**Pseudomonas aeruginosa PA14_14140, Glutathione S-transferase family protein**

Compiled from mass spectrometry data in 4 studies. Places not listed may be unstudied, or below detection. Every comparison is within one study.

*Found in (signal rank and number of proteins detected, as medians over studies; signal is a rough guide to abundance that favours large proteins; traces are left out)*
pellicle biofilm | #660 of 1800 (1 study)
cultured cells | #1600 of 2800 (3 studies, 1400 to 1700)

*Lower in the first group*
nutrient-replete growth vs 48 h nitrogen starvation [Pseudomonas aeruginosa UCBPP-PA14 cells in MOPS minimal medium]: 4.1× (n=4)